**PTBP3, HGNC Symbol in Bos taurus**

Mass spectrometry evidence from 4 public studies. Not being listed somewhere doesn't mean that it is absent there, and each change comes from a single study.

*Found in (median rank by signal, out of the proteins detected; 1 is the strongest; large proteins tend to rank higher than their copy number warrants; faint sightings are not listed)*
- peripheral blood lymphocytes  #1100 of 1900 (1 study)
- testis  #2100 of 4400 (1 study)
- anterior pituitary  #2000 of 3800 (1 study)
- myoblasts  #3300 of 4800 (1 study)